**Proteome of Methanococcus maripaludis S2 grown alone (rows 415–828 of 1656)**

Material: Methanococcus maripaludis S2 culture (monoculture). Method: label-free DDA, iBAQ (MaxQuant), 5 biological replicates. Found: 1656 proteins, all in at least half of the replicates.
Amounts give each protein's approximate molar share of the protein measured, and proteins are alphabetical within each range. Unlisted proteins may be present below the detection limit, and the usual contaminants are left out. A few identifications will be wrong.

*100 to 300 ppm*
gene	protein	organism
act	Radical-activating enzyme	Methanococcus maripaludis
aksA	2-oxosuberate synthase, first step	Methanococcus maripaludis
aksF	2-oxosuberate synthase, last step	Methanococcus maripaludis
albA	DNA/RNA-binding protein Alba	Methanococcus maripaludis
amtB	Ammonium transporter	Methanococcus maripaludis
aroE	Shikimate dehydrogenase (NADP(+))	Methanococcus maripaludis
aroK	Shikimate kinase	Methanococcus maripaludis
aroQ	Chorismate mutase	Methanococcus maripaludis
aspB-like1	DegT/DnrJ/EryC1/StrS aminotransferase	Methanococcus maripaludis
carA	Carbamoyl phosphate synthase small chain	Methanococcus maripaludis
cbiF	Precorrin-4 C11-methyltransferase	Methanococcus maripaludis
cheA	Chemotaxis protein CheA	Methanococcus maripaludis
cheB	Protein-glutamate methylesterase/protein-glutamine glutaminase	Methanococcus maripaludis
cheR	Protein-glutamate O-methyltransferase	Methanococcus maripaludis
cimA	Putative (R)-citramalate synthase CimA	Methanococcus maripaludis
cofH1	5-amino-6-(D-ribitylamino)uracil--L-tyrosine 4-hydroxyphenyl transferase 1	Methanococcus maripaludis
cofH2	5-amino-6-(D-ribitylamino)uracil--L-tyrosine 4-hydroxyphenyl transferase 2	Methanococcus maripaludis
csaA	Chaperone CsaA	Nitratidesulfovibrio vulgaris
dapF	Diaminopimelate epimerase	Methanococcus maripaludis
dapL	LL-diaminopimelate aminotransferase	Methanococcus maripaludis
dcd	dCTP deaminase, dUMP-forming	Methanococcus maripaludis
DVU_0024	Transcriptional regulator	Nitratidesulfovibrio vulgaris
DVU_2114	Sigma-54 dependent transcriptional regulator/response regulator	Nitratidesulfovibrio vulgaris
DVU_2394	Sigma-54 dependent transcriptional regulator/response regulator	Nitratidesulfovibrio vulgaris
ehaI	Energy-converting hydrogenase A subunit I	Methanococcus maripaludis
ehaM	Energy-converting hydrogenase A subunit M	Methanococcus maripaludis
ehaO	Energy conserving hydrogenase A large subunit	Methanococcus maripaludis
ehaS	Uncharacterized protein	Methanococcus maripaludis
flaB2	Flagellin	Methanococcus maripaludis
ftsA-2	Coenzyme F390 synthetase	Methanococcus maripaludis
fttA	Transcription termination factor FttA	Methanococcus maripaludis
gch3	GTP cyclohydrolase III	Methanococcus maripaludis
gfcR	Transcriptional regulator GfcR	Methanococcus maripaludis
glmM	Phosphoglucosamine mutase	Methanococcus maripaludis
glnK1	Nitrogen regulatory protein P-II	Methanococcus maripaludis
guaAA	GMP synthase [glutamine-hydrolyzing] subunit A	Methanococcus maripaludis
hcp	Hydroxylamine reductase	Methanococcus maripaludis
hisA	1-(5-phosphoribosyl)-5-[(5-phosphoribosylamino)methylideneamino] imidazole-4-carboxamide isomerase	Methanococcus maripaludis
hisB	Imidazoleglycerol-phosphate dehydratase	Methanococcus maripaludis
hisC	Histidinol-phosphate aminotransferase	Methanococcus maripaludis
hisF	Imidazole glycerol phosphate synthase subunit HisF	Methanococcus maripaludis
hisH1	Imidazole glycerol phosphate synthase subunit HisH 1	Methanococcus maripaludis
hisI	Phosphoribosyl-AMP cyclohydrolase	Methanococcus maripaludis
hisS	Histidine--tRNA ligase	Methanococcus maripaludis
hmgA	3-hydroxy-3-methylglutaryl coenzyme A reductase	Methanococcus maripaludis
hynA-2	Periplasmic	Nitratidesulfovibrio vulgaris
hypD	Hydrogenase expression/formation protein	Methanococcus maripaludis
hypE	Hydrogenase expression/formation protein	Methanococcus maripaludis
infB	Probable translation initiation factor IF-2	Methanococcus maripaludis
infC	Translation initiation factor IF-3	Nitratidesulfovibrio vulgaris
iorA2	Indolepyruvate oxidoreductase subunit IorA	Methanococcus maripaludis
leuS	Leucine--tRNA ligase	Methanococcus maripaludis
lon	Archaeal Lon protease	Methanococcus maripaludis
mcrC	Methyl-coenzyme M reductase operon protein C	Methanococcus maripaludis
MMP0010	Conserved hypothetical Archael protein	Methanococcus maripaludis
MMP0040	Type II secretion system protein putative subunit 1	Methanococcus maripaludis
MMP0042	Uncharacterized protein	Methanococcus maripaludis
MMP0048	Uncharacterized protein	Methanococcus maripaludis
MMP0055	Conserved hypothetical Archael protein	Methanococcus maripaludis
MMP0096	Aminotransferase (Subgroup I)	Methanococcus maripaludis
MMP0146	Phytoene dehydrogenase-like protein	Methanococcus maripaludis
MMP0167	ABC transporter ATP binding protein family member	Methanococcus maripaludis
MMP0181	DUF4352 domain-containing protein	Methanococcus maripaludis
MMP0204	Flavoprotein domain-containing protein	Methanococcus maripaludis
MMP0234	Protein G-related albumin-binding (GA) module domain-containing protein	Methanococcus maripaludis
MMP0270	Conserved archaeal protein	Methanococcus maripaludis
MMP0291	Hydrogenase expression/formation protein related	Methanococcus maripaludis
MMP0292	Uncharacterized protein	Methanococcus maripaludis
MMP0293	Fructose-bisphosphate aldolase	Methanococcus maripaludis
MMP0300	Exosome subunit	Methanococcus maripaludis
MMP0311	Conserved hypothetical archaeal protein	Methanococcus maripaludis
MMP0327	AMP phosphorylase	Methanococcus maripaludis
MMP0337	Methanogenesis marker protein 6	Methanococcus maripaludis
MMP0350	Bacterial transferase hexapeptide repeat	Methanococcus maripaludis
MMP0352	UDP-N-acetylglucosamine 3-dehydrogenase	Methanococcus maripaludis
MMP0353	UDP-ManNAc 6-dehydrogenase	Methanococcus maripaludis
MMP0357	UDP-N-acetylglucosamine 2-epimerase homolog	Methanococcus maripaludis
MMP0382	RNase L inhibitor	Methanococcus maripaludis
MMP0393	Phosphoesterase	Methanococcus maripaludis
MMP0408	H+-transporting two-sector ATPase, A subunit	Methanococcus maripaludis
MMP0419	Transporter	Methanococcus maripaludis
MMP0431	Rhodopsin-like GPCR superfamily:Beta-lactamase-like	Methanococcus maripaludis
MMP0432	Uncharacterized protein	Methanococcus maripaludis
MMP0489	Uncharacterized protein	Methanococcus maripaludis
MMP0500	Iron-sulfur flavoprotein-related	Methanococcus maripaludis
MMP0545	Molybdenum cofactor biosynthesis protein:MoeA N-terminal region, domain I and II:MoeA C-terminal, domain IV	Methanococcus maripaludis
MMP0559	DJ-1_PfpI domain-containing protein	Methanococcus maripaludis
MMP0568	Transcriptional regulator related protein	Methanococcus maripaludis
MMP0575	Asp-tRNAAsn/Glu-tRNAGln amidotransferase subunit C	Methanococcus maripaludis
MMP0601	Probable minor pilin MMP0601	Methanococcus maripaludis
MMP0608	2-hydroxyglutaryl-CoA dehydratase (Component A) related protein	Methanococcus maripaludis
MMP0632	ATP/GTP-binding site motif A (P-loop)	Methanococcus maripaludis
MMP0656	Methanogenesis marker protein 17	Methanococcus maripaludis
MMP0668	Uncharacterized protein	Methanococcus maripaludis
MMP0715	Coenzyme F390 synthetase II	Methanococcus maripaludis
MMP0723	Quercetin dioxygenase-like cupin family protein	Methanococcus maripaludis
MMP0808	4Fe-4S ferredoxin-type domain-containing protein	Methanococcus maripaludis
MMP0852	Pyridoxamine 5'-phosphate oxidase	Methanococcus maripaludis
MMP0901	ATP/GTP-binding site motif A (P-loop):Small GTP-binding protein domain	Methanococcus maripaludis
MMP0902	UPF0107 protein MMP0902	Methanococcus maripaludis
MMP0914	Conserved hypothetical archaeal protein	Methanococcus maripaludis
MMP0934	Conserved hypothetical archaeal protein	Methanococcus maripaludis
MMP0945	Glyceraldehyde-3-phosphate ferredoxin oxidoreductase	Methanococcus maripaludis
MMP1033	HEAT repeat protein	Methanococcus maripaludis
MMP1050	NYN domain-containing protein	Methanococcus maripaludis
MMP1052	Conserved hypothetical archaeal protein	Methanococcus maripaludis
MMP1064	RNA-binding region RNP-1 (RNA recognition motif):Adenylate cyclase	Methanococcus maripaludis
MMP1091	UTP--glucose-1-phosphate uridylyltransferase	Methanococcus maripaludis
MMP1122	GTP1/OBG family:ATP/GTP-binding site motif A (P-loop):TGS domain	Methanococcus maripaludis
MMP1159	Ferritin	Methanococcus maripaludis
MMP1167	Flavoprotein related protein	Methanococcus maripaludis
MMP1174	Peroxiredoxin	Methanococcus maripaludis
MMP1185	Hydrogen uptake protein:Hydrogenase maturation protease HycI	Methanococcus maripaludis
MMP1190	Peptidyl-prolyl cis-trans isomerase	Methanococcus maripaludis
MMP1230	DNA polymerase, beta-like region	Methanococcus maripaludis
MMP1233	TonB-dependent receptor protein:Formate dehydrogenase, subunit FdhD	Methanococcus maripaludis
MMP1241	Uncharacterized protein	Methanococcus maripaludis
MMP1260	Conserved hypothetical Archael protein	Methanococcus maripaludis
MMP1275	HTH cro/C1-type domain-containing protein	Methanococcus maripaludis
MMP1306	4-phosphopantoate--beta-alanine ligase	Methanococcus maripaludis
MMP1375	SAM (And some other nucleotide) binding motif	Methanococcus maripaludis
MMP1425	tRNA (cytidine(56)-2'-O)-methyltransferase	Methanococcus maripaludis
MMP1442	ArsR family transcriptional regulator	Methanococcus maripaludis
MMP1443	GTP1/OBG family:ATP/GTP-binding site motif A (P-loop):TGS domain:Small GTP-binding protein domain	Methanococcus maripaludis
MMP1488	Modulator of DNA gyrase	Methanococcus maripaludis
MMP1489	Bifunctional NADP phosphatase/NAD kinase	Methanococcus maripaludis
MMP1497	Uncharacterized protein	Methanococcus maripaludis
MMP1525	Modulator of DNA gyrase	Methanococcus maripaludis
MMP1569	Conserved hypothetical archaeal protein	Methanococcus maripaludis
MMP1585	Arginase	Methanococcus maripaludis
MMP1595	ATP/GTP-binding site motif A (P-loop):PUA domain:Queuine/other tRNA-ribosyltransferase:Uncharacterized domain 2	Methanococcus maripaludis
MMP1611	Proteasome assembly chaperone family protein	Methanococcus maripaludis
MMP1630	ATP/GTP-binding site motif A (P-loop):ABC transporter:AAA ATPase	Methanococcus maripaludis
MMP1657	DUF43 domain-containing protein	Methanococcus maripaludis
MMP1663	AcnX domain-containing protein	Methanococcus maripaludis
MMP1679	UPF0179 protein MMP1679	Methanococcus maripaludis
MMP1681	Phosphoadenosine phosphosulfate reductase	Methanococcus maripaludis
MMP1684	Metallophos domain-containing protein	Methanococcus maripaludis
MMP1701	Amino acid-binding ACT	Methanococcus maripaludis
moaB	Molybdenum cofactor biosynthesis protein	Methanococcus maripaludis
moaC	Cyclic pyranopterin monophosphate synthase	Nitratidesulfovibrio vulgaris
nadA	Quinolinate synthase A	Methanococcus maripaludis
nadE	NH(3)-dependent NAD(+) synthetase	Methanococcus maripaludis
nifH	Nitrogenase iron protein	Methanococcus maripaludis
nrpR	Global nitrogen regulator NrpR	Methanococcus maripaludis
pdxT	Pyridoxal 5'-phosphate synthase subunit PdxT	Methanococcus maripaludis
pfdA	Prefoldin subunit alpha	Methanococcus maripaludis
pheT	Phenylalanine--tRNA ligase beta subunit	Methanococcus maripaludis
prf1	Peptide chain release factor subunit 1	Methanococcus maripaludis
purF	Amidophosphoribosyltransferase	Methanococcus maripaludis
purL	Phosphoribosylformylglycinamidine synthase subunit PurL	Methanococcus maripaludis
pus10	tRNA pseudouridine synthase Pus10	Methanococcus maripaludis
pyrB	Aspartate carbamoyltransferase catalytic subunit	Methanococcus maripaludis
pyrD	Dihydroorotate dehydrogenase	Methanococcus maripaludis
pyrF	Orotidine 5'-phosphate decarboxylase	Methanococcus maripaludis
pyrI	Aspartate carbamoyltransferase regulatory chain	Methanococcus maripaludis
queC	7-cyano-7-deazaguanine synthase	Methanococcus maripaludis
rbo	Desulfoferrodoxin, ferrous iron-binding site	Methanococcus maripaludis
ribC	Riboflavin synthase	Methanococcus maripaludis
rlmE	Ribosomal RNA large subunit methyltransferase E	Methanococcus maripaludis
rnj	Ribonuclease J	Methanococcus maripaludis
rpoF	DNA-directed RNA polymerase subunit F	Methanococcus maripaludis
rtcB	tRNA-splicing ligase RtcB	Methanococcus maripaludis
secD	Protein-export membrane protein SecD	Methanococcus maripaludis
secY	Protein translocase subunit SecY	Methanococcus maripaludis
sepS	O-phosphoserine--tRNA(Cys) ligase	Methanococcus maripaludis
serB	O-phosphoserine phosphohydrolase	Methanococcus maripaludis
spt5	Transcription elongation factor Spt5	Methanococcus maripaludis
surE	5'-nucleotidase SurE	Methanococcus maripaludis
thrB	Homoserine kinase	Methanococcus maripaludis
thyA	Putative thymidylate synthase	Methanococcus maripaludis
top6B	Type 2 DNA topoisomerase 6 subunit B	Methanococcus maripaludis
trpA	Tryptophan synthase alpha chain	Methanococcus maripaludis
trpB	Tryptophan synthase beta chain	Methanococcus maripaludis
truD2	Probable tRNA pseudouridine synthase D 2	Methanococcus maripaludis
trxB	Thioredoxin reductase	Methanococcus maripaludis
tyrS	Tyrosine--tRNA ligase	Methanococcus maripaludis
valS	Valine--tRNA ligase	Methanococcus maripaludis

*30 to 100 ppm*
gene	description	organism
acpP	Acyl carrier protein	Nitratidesulfovibrio vulgaris
aIF-2B	Putative methylthioribose-1-phosphate isomerase	Methanococcus maripaludis
alr	Alanine racemase	Methanococcus maripaludis
apt2	Adenine phosphoribosyltransferase	Methanococcus maripaludis
arfB	2-amino-5-formylamino-6-ribosylaminopyrimidin-4(3H)-one 5'-monophosphate deformylase	Methanococcus maripaludis
aroA	3-phosphoshikimate 1-carboxyvinyltransferase	Methanococcus maripaludis
aroC	Chorismate synthase	Methanococcus maripaludis
aroD	3-dehydroquinate dehydratase	Methanococcus maripaludis
atpA	ATP synthase subunit alpha	Nitratidesulfovibrio vulgaris
bioA	Adenosylmethionine-8-amino-7-oxononanoate aminotransferase	Methanococcus maripaludis
bioD	ATP-dependent dethiobiotin synthetase BioD	Methanococcus maripaludis
cbiM	Putative cobalt transport protein CbiM	Methanococcus maripaludis
cbiT	Probable cobalt-precorrin-6B C(15)-methyltransferase (decarboxylating)	Methanococcus maripaludis
cdh	Acetyl-CoA decarbonylase/synthase complex subunit gamma	Methanococcus maripaludis
cdhB	Acetyl-CoA decarbonylase/synthase complex subunit beta	Methanococcus maripaludis
cdhD	Acetyl-CoA decarbonylase/synthase complex subunit delta	Methanococcus maripaludis
cmd	Carboxymuconolactone decarboxylase:Alkylhydroperoxidase AhpD core domain	Methanococcus maripaludis
coaBC	Coenzyme A biosynthesis bifunctional protein CoaBC	Methanococcus maripaludis
cobQ	Probable cobyric acid synthase	Methanococcus maripaludis
cofD	2-phospho-L-lactate transferase	Methanococcus maripaludis
cofF	Coenzyme gamma-F420-2:alpha-L-glutamate ligase	Methanococcus maripaludis
cofG	7,8-didemethyl-8-hydroxy-5-deazariboflavin synthase	Methanococcus maripaludis
comB	2-phosphosulfolactate phosphatase	Methanococcus maripaludis
comC	L-sulfolactate dehydrogenase/(S)-hydroxyglutaric acid dehydrogenase	Methanococcus maripaludis
comD	Sulfopyruvate decarboxylase subunit alpha	Methanococcus maripaludis
comE	Sulfopyruvate decarboxylase subunit beta	Methanococcus maripaludis
dacZ	Diadenylate cyclase	Methanococcus maripaludis
dadD	5'-deoxyadenosine deaminase	Methanococcus maripaludis
dapB	4-hydroxy-tetrahydrodipicolinate reductase	Nitratidesulfovibrio vulgaris
dnaK	Chaperone protein DnaK	Nitratidesulfovibrio vulgaris
dnaX	DNA polymerase III subunit gamma/tau	Nitratidesulfovibrio vulgaris
DVU_0336	Aminotransferase, DegT/DnrJ/EryC1/StrS family	Nitratidesulfovibrio vulgaris
DVU_0347	Transferase, hexapeptide repeat family	Nitratidesulfovibrio vulgaris
DVU_0780	ATP synthase F0, B subunit, putative	Nitratidesulfovibrio vulgaris
DVU_0923	Endoribonuclease, L-PSP family	Nitratidesulfovibrio vulgaris
DVU_1584	RNA polymerase sigma factor	Nitratidesulfovibrio vulgaris
DVU_1597	Sulfite reductase, assimilatory-type	Nitratidesulfovibrio vulgaris
DVU_1633	PTS system, IIB component	Nitratidesulfovibrio vulgaris
DVU_1913	Aspartokinase	Nitratidesulfovibrio vulgaris
DVU_3173	Uncharacterized protein	Nitratidesulfovibrio vulgaris
DVU_3265	Tartrate dehydratase beta subunit, putative	Nitratidesulfovibrio vulgaris
DVU_3290	Conserved domain protein	Nitratidesulfovibrio vulgaris
dys	Probable deoxyhypusine synthase	Methanococcus maripaludis
ecfA	Energy-coupling factor transporter ATP-binding protein EcfA	Methanococcus maripaludis
ehaF	Energy-converting hydrogenase A subunit F	Methanococcus maripaludis
ehaN	Energy conserving hydrogenase A small subunit	Methanococcus maripaludis
ehaP	Polyferredoxin	Methanococcus maripaludis
ehaR	4Fe-4S ferredoxin-type domain-containing protein	Methanococcus maripaludis
ehbA	Cation antiporter	Methanococcus maripaludis
ehbL	Ferredoxin	Methanococcus maripaludis
ehbN	Energy conserving hydrogenase B large subunit	Methanococcus maripaludis
ehbQ	ACT domain-containing protein	Methanococcus maripaludis
endA	tRNA-splicing endonuclease	Methanococcus maripaludis
fen-1	Flap endonuclease 1	Methanococcus maripaludis
flaI	Flagella accessory protein I	Methanococcus maripaludis
frcA	Coenzyme F420-reducing hydrogenase subunit alpha	Methanococcus maripaludis
frcB	Coenzyme F420-reducing hydrogenase subunit beta	Methanococcus maripaludis
fruD	Coenzyme F420-reducing hydrogenase delta subunit	Methanococcus maripaludis
ftsY	Signal recognition particle receptor FtsY	Nitratidesulfovibrio vulgaris
fumA	Fumarate hydratase	Methanococcus maripaludis
glmS	Glutamine--fructose-6-phosphate aminotransferase [isomerizing]	Methanococcus maripaludis
glnK2	Nitrogen regulatory protein P-II	Methanococcus maripaludis
gmk	Guanylate kinase	Nitratidesulfovibrio vulgaris
greA	Transcription elongation factor GreA	Nitratidesulfovibrio vulgaris
hemB	Delta-aminolevulinic acid dehydratase	Methanococcus maripaludis
hemC	Probable porphobilinogen deaminase	Methanococcus maripaludis
hypA	Hydrogenase maturation factor HypA	Methanococcus maripaludis
LigT	RNA 2,3-cyclic phosphodiesterase	Methanococcus maripaludis
manB	Phosphoglucomutase/phosphomannomutase	Methanococcus maripaludis
map	Methionine aminopeptidase	Methanococcus maripaludis
metE	5-methyltetrahydropteroyltriglutamate--homocystei ne S-methyltransferase	Methanococcus maripaludis
minD	Septum formation inhibitor-activating ATPase	Methanococcus maripaludis
MMP0001	Conserved archaeal protein	Methanococcus maripaludis
MMP0004	Non-specific serine/threonine protein kinase	Methanococcus maripaludis
MMP0016	60S ribosome subunit biogenesis protein NIP7	Methanococcus maripaludis
MMP0023	ClpP class serine protease	Methanococcus maripaludis
MMP0033	LysR family member	Methanococcus maripaludis
MMP0039	T2SSF domain-containing protein	Methanococcus maripaludis
MMP0046	Uncharacterized protein	Methanococcus maripaludis
MMP0053	Dinuclear metal center YbgI/SA1388 family protein	Methanococcus maripaludis
MMP0070	Tungsten containing formylmethanofruran dehydrogenase subunit C-related protein	Methanococcus maripaludis
MMP0072	Conserved archaeal protein	Methanococcus maripaludis
MMP0120	OB domain-containing protein	Methanococcus maripaludis
MMP0121	Nucleic acid binding OB-fold tRNA/helicase-type	Methanococcus maripaludis
MMP0122	Replication factor A1	Methanococcus maripaludis
MMP0129	POLIIIAc domain-containing protein	Methanococcus maripaludis
MMP0149	THUMP domain-containing protein	Methanococcus maripaludis
MMP0158	Uncharacterized protein	Methanococcus maripaludis
MMP0166	MatE family member (Drug/sodium antiporters)	Methanococcus maripaludis
MMP0186	YrdC-like domain-containing protein	Methanococcus maripaludis
MMP0214	dITP/XTP pyrophosphatase	Methanococcus maripaludis
MMP0222	Conserved hypothetical archaeal protein	Methanococcus maripaludis
MMP0231	zf-like domain-containing protein	Methanococcus maripaludis
MMP0235	Uncharacterized protein	Methanococcus maripaludis
MMP0267	Conserved hypothetical archaeal protein	Methanococcus maripaludis
MMP0276	Uncharacterized protein	Methanococcus maripaludis
MMP0281	Hypothetical nucleotide binding protein	Methanococcus maripaludis
MMP0285	Phosphoesterase, RecJ-like:TrkA-N:Phosphoesterase, DHHA1	Methanococcus maripaludis
MMP0306	Oxidoreductase family member subunit alpha	Methanococcus maripaludis
MMP0314	Coenzyme F390 synthetase	Methanococcus maripaludis
MMP0323	tRNA (guanine(37)-N(1))-methyltransferase	Methanococcus maripaludis
MMP0334	rRNA methyltransferase related protein	Methanococcus maripaludis
MMP0346	2-hydroxyglutaryl-CoA dehydratase (Component D) related protein	Methanococcus maripaludis
MMP0349	2-hydroxyglutaryl-CoA dehydratase (Component A) related protein	Methanococcus maripaludis
MMP0358	Conserved hypothetical archaeal protein	Methanococcus maripaludis
MMP0363	Methanol dehydrogenase regulatory protein related protein	Methanococcus maripaludis
MMP0387	Microsomal signal peptidase 21 KD subunit	Methanococcus maripaludis
MMP0389	Ferredoxin	Methanococcus maripaludis
MMP0409	Conserved hypothetical archaeal protein	Methanococcus maripaludis
MMP0422	Uncharacterized protein	Methanococcus maripaludis
MMP0433	Putative flavodoxin	Methanococcus maripaludis
MMP0447	Nitrogenase related protein	Methanococcus maripaludis
MMP0453	Zinc metalloprotease	Methanococcus maripaludis
MMP0458	GH3 auxin-responsive promoter	Methanococcus maripaludis
MMP0479	Uncharacterized protein	Methanococcus maripaludis
MMP0487	Methyl-accepting chemotaxis protein	Methanococcus maripaludis
MMP0536	CGGC domain-containing protein	Methanococcus maripaludis
MMP0549	Uncharacterized protein	Methanococcus maripaludis
MMP0569	S-layer protein (TIGR01564 family)	Methanococcus maripaludis
MMP0591	Conserved hypothetical archaeal protein	Methanococcus maripaludis
MMP0604	Non-specific serine/threonine protein kinase	Methanococcus maripaludis
MMP0619	UPF0251 protein MMP0619	Methanococcus maripaludis
MMP0622	ADP-ribosylglycohydrolase (DraG) homolog	Methanococcus maripaludis
MMP0624	Putative_PNPOx domain-containing protein	Methanococcus maripaludis
MMP0642	UPF0285 protein MMP0642	Methanococcus maripaludis
MMP0689	Xanthine/uracil permease family	Methanococcus maripaludis
MMP0701	DUF1890 domain-containing protein	Methanococcus maripaludis
MMP0719	Predicted transcriptional regluator	Methanococcus maripaludis
MMP0721	Ferredoxin	Methanococcus maripaludis
MMP0755	ATP/GTP-binding site motif A (P-loop)	Methanococcus maripaludis
MMP0760	Uncharacterized protein	Methanococcus maripaludis
MMP0765	Uncharacterized protein	Methanococcus maripaludis
MMP0787	Transcriptional regulator, MarR Family Member	Methanococcus maripaludis
MMP0809	Phosphoribosylaminoimidazole carboxylase related protein	Methanococcus maripaludis
MMP0816	Bacterial seryl-tRNA synthetase related	Methanococcus maripaludis
MMP0870	2-hydroxyacid dehydrogenase, D-isomer specific	Methanococcus maripaludis
MMP0881	Uncharacterized protein	Methanococcus maripaludis
MMP0883	Uncharacterized protein	Methanococcus maripaludis
MMP0887	Stress-response A/B barrel domain-containing protein	Methanococcus maripaludis
MMP0900	Rhodanese-like	Methanococcus maripaludis
MMP0913	Conserved hypothetical archaeal protein	Methanococcus maripaludis
MMP0931	Probable chemotaxis-related protein	Methanococcus maripaludis
MMP0932	Probable chemotaxis-related protein	Methanococcus maripaludis
MMP0939	Glyceraldehyde 3-phosphate phosphatase	Methanococcus maripaludis
MMP0940	Related to ehbP of Methanothermobacter thermautotrophicus	Methanococcus maripaludis
MMP0978	RNA-binding protein	Methanococcus maripaludis
MMP0991	Uncharacterized protein	Methanococcus maripaludis
MMP0992	Conserved hypothetical archaeal protein	Methanococcus maripaludis
MMP1014	Elp3 domain-containing protein	Methanococcus maripaludis
MMP1022	SSD domain-containing protein	Methanococcus maripaludis
MMP1025	Conserved hypothetical archaeal protein	Methanococcus maripaludis
MMP1027	Uncharacterized protein	Methanococcus maripaludis
MMP1029	Uncharacterized protein	Methanococcus maripaludis
MMP1056	YcaO domain-containing protein	Methanococcus maripaludis
MMP1069	Basic helix-loop-helix dimerization domain bHLH:Peptidase U7:Signal peptide peptidase, SppA 36 kDa type	Methanococcus maripaludis
MMP1071	UPF0201 protein MMP1071	Methanococcus maripaludis
MMP1085	Methyltranfer_dom domain-containing protein	Methanococcus maripaludis
MMP1117	YkgJ family cysteine cluster protein	Methanococcus maripaludis
MMP1120	Histidine kinase	Methanococcus maripaludis
MMP1126	Putative proliferating-cell nucleolar antigen	Methanococcus maripaludis
MMP1130	Secondary thiamine-phosphate synthase enzyme	Methanococcus maripaludis
MMP1162	Flavodoxin:Beta-lactamase-like	Methanococcus maripaludis
MMP1166	Related to iron-sulfur flavoprotein of Methanosarcina thermophila	Methanococcus maripaludis
MMP1198	Nitrate/sulfonate/bicarbonate ABC transporter ATPase subunit	Methanococcus maripaludis
MMP1202	TsaA-like domain-containing protein	Methanococcus maripaludis
MMP1204	Metallopeptidase family M24:Xaa-Pro dipeptidase/Xaa-Pro aminopeptidase	Methanococcus maripaludis
MMP1231	Putative HAD family hydrolase, a	Methanococcus maripaludis
MMP1250	6-pyruvoyl tetrahydropterin synthase	Methanococcus maripaludis
MMP1253	ARMT1-like_dom domain-containing protein	Methanococcus maripaludis
MMP1282	UPF0200 protein MMP1282	Methanococcus maripaludis
MMP1300	Uncharacterized protein	Methanococcus maripaludis
MMP1303	Histidine kinase	Methanococcus maripaludis
MMP1304	Response regulator receiver	Methanococcus maripaludis
MMP1305	FIST N domain protein	Methanococcus maripaludis
MMP1307	Methyltransferase related protein	Methanococcus maripaludis
MMP1314	Phosphoesterase, RecJ-like:RNA binding S1:OB-fold nucleic acid binding domain Related protein	Methanococcus maripaludis
MMP1317	Uncharacterized protein	Methanococcus maripaludis
MMP1334	Solute-binding protein/glutamate receptor:ATP/GTP-binding site motif A (P-loop):GTP-binding protein, HSR1-related:GTP-binding	Methanococcus maripaludis
MMP1398	Uncharacterized metallohydrolase MMP1398	Methanococcus maripaludis
MMP1424	Oligosaccharyl transferase	Methanococcus maripaludis
MMP1446	Zn-finger, ZPR1 type:Zn-finger, ZPR1-related type	Methanococcus maripaludis
MMP1486	Putative mechanosensitive ion channel	Methanococcus maripaludis
MMP1487	Lactaldehyde dehydrogenase	Methanococcus maripaludis
MMP1494	DUF366 family protein	Methanococcus maripaludis
MMP1499	Conserved hypothetical archaeal protein	Methanococcus maripaludis
MMP1521	Conserved hypothetical archaeal protein	Methanococcus maripaludis
MMP1531	Methanogenesis marker protein 2	Methanococcus maripaludis
MMP1541	Conserved hypothetical archaeal protein	Methanococcus maripaludis
MMP1548	Fe-S type hydro-lyases tartrate/fumarate beta region	Methanococcus maripaludis
MMP1568	Conserved hypothetical archaeal protein	Methanococcus maripaludis
MMP1578	Nicotinamide-nucleotide adenylyltransferase	Methanococcus maripaludis
MMP1594	Uncharacterized protein	Methanococcus maripaludis
MMP1603	Ferredoxin	Methanococcus maripaludis
MMP1608	Rubrerythrin domain-containing protein	Methanococcus maripaludis
MMP1635	Thioredoxin:Glutaredoxin:Thioredoxins/glutaredoxi n	Methanococcus maripaludis
MMP1644	Conserved hypothetical archaeal protein	Methanococcus maripaludis
MMP1645	Isopentenyl phosphate kinase	Methanococcus maripaludis
MMP1690	Similar to phosphoribosylformimino-5-aminoimidazole carboxamide ribotide isomerase	Methanococcus maripaludis
MMP1715	Putative GTPase	Methanococcus maripaludis
MMP1718	Conserved hypothetical archeal protein	Methanococcus maripaludis
moaC	Probable cyclic pyranopterin monophosphate synthase	Methanococcus maripaludis
mptD	Dihydroneopterin aldolase	Methanococcus maripaludis
mptG	Beta-ribofuranosylaminobenzene 5-phosphate synthase	Methanococcus maripaludis
mptN	Tetrahydromethanopterin:alpha-L-glutamate ligase	Methanococcus maripaludis
mtaP	Probable S-methyl-5-thioinosine phosphorylase	Methanococcus maripaludis
nadC	Nicotinate-nucleotide pyrophosphorylase [carboxylating]	Methanococcus maripaludis
nnrE	Bifunctional NAD(P)H-hydrate repair enzyme	Methanococcus maripaludis
nth1	Endonuclease III homologue	Methanococcus maripaludis
pdaD	Pyruvoyl-dependent arginine decarboxylase	Methanococcus maripaludis
pelA	Protein pelota homolog	Methanococcus maripaludis
pgk2	2-phosphoglycerate kinase	Methanococcus maripaludis
pyrK	Probable dihydroorotate dehydrogenase B (NAD(+)), electron transfer subunit	Methanococcus maripaludis
queE	7-carboxy-7-deazaguanine synthase	Methanococcus maripaludis
rfcL	Replication factor C large subunit	Methanococcus maripaludis
ribAB	Riboflavin biosynthesis protein RibBA	Nitratidesulfovibrio vulgaris
rnp2	Ribonuclease P protein component 2	Methanococcus maripaludis
rnp3	Ribonuclease P protein component 3	Methanococcus maripaludis
rqcH	Archaeal Rqc2 homolog aRqcH	Methanococcus maripaludis
secF	Protein-export membrane protein SecF	Methanococcus maripaludis
selB	SelB translation factor	Methanococcus maripaludis
selD	Selenide, water dikinase	Methanococcus maripaludis
smc1	Chromosome partition protein Smc	Methanococcus maripaludis
srp54	Signal recognition particle 54 kDa protein	Methanococcus maripaludis
taw1	S-adenosyl-L-methionine-dependent tRNA 4-demethylwyosine synthase	Methanococcus maripaludis
tgtA	tRNA-guanine(15) transglycosylase	Methanococcus maripaludis
thiI	Probable tRNA sulfurtransferase	Methanococcus maripaludis
topA	DNA topoisomerase 1	Methanococcus maripaludis
trkA	Trk system potassium uptake protein A	Methanococcus maripaludis
trm1	tRNA (guanine(26)-N(2))-dimethyltransferase	Methanococcus maripaludis
trpC	Indole-3-glycerol phosphate synthase	Methanococcus maripaludis
trpD	Anthranilate phosphoribosyltransferase	Methanococcus maripaludis
trpE	Anthranilate synthase component 1	Methanococcus maripaludis
truB	Probable tRNA pseudouridine synthase B	Methanococcus maripaludis
uvrA	UvrABC system protein A	Methanococcus maripaludis
vorB	2-oxoisovalerate oxidoreductase subunit beta	Methanococcus maripaludis
wecC	UDP-N-acetyl-D-mannosamine dehydrogenase	Methanococcus maripaludis